== Pseudomonas aeruginosa DUF599 family protein (PA14_43910) ==

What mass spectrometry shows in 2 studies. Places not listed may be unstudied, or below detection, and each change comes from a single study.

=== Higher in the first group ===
* nutrient-replete growth vs 48 h nitrogen starvation, in Pseudomonas aeruginosa UCBPP-PA14 cells in MOPS minimal medium: 13-fold (n=4)

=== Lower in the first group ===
* 6 h vs 1 h of growth, in Pseudomonas aeruginosa PA14 liquid cultures: 2.2-fold (n=4)
* 10 h vs 1 h of growth, in Pseudomonas aeruginosa PA14 liquid cultures: 2.3-fold (n=4)